== At1g20370, F14O10.3 protein in Arabidopsis thaliana [AT1G20370] ==

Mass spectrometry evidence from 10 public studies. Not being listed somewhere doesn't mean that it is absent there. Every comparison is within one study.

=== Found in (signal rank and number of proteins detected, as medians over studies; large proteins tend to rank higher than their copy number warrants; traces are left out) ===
- cultured cells; rank 2700 of 4700 (2 studies, 1300 to 4100)
- seedling; rank 3200 of 5800 (3 studies, 2200 to 3400)
- root; rank 4300 of 7800 (2 studies, 4300 to 4400)
- whole plant; rank 4700 of 7700 (2 studies, 3200 to 6200)

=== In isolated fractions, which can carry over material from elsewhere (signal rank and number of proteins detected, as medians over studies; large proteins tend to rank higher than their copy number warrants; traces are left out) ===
- cell suspension culture, soluble fraction; rank 1400 of 6000 (1 study)

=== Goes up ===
- carbon starvation vs control with carbon, in atg7 knockout — Arabidopsis thaliana plants — 1.5× (n=4)

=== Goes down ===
- carbon starvation vs control with carbon, in atg5 knockout — Arabidopsis thaliana plants — 1.8× (n=4)